eef2b, Elongation factor 2b in Danio rerio

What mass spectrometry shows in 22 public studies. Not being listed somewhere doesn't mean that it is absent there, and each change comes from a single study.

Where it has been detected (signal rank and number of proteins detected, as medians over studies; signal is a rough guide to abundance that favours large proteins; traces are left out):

sperm  #25 of 4700 (1 study)
larva  #14 of 1300 (3 studies, 8 to 39)
PAC2 cells  #41 of 6400 (1 study)
retina  #20 of 1300 (1 study)
testis  #19 of 1100 (1 study)
embryo  #39 of 3800 (3 studies, 12 to 71)
liver  #36 of 3000 (2 studies, 36 to 37)
gut  #24 of 480 (1 study)
larval trunk  #99 of 5700 (1 study)
atrium  #110 of 5300 (1 study)
endothelial cells  #76 of 2000 (1 study)
gastrointestinal tract  #79 of 1700 (1 study)
ventricle  #150 of 5000 (1 study)
brain  #66 of 800 (1 study)
eye  #150 of 1700 (2 studies)
heart atrium  #120 of 830 (1 study)
heart  #180 of 1200 (1 study)

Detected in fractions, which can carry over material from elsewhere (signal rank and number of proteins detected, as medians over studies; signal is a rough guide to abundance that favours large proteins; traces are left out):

lens, cortex  #86 of 1600 (1 study)
lens, nucleus  #110 of 1500 (1 study)
retina photoreceptors, outer segments  #220 of 1000 (1 study)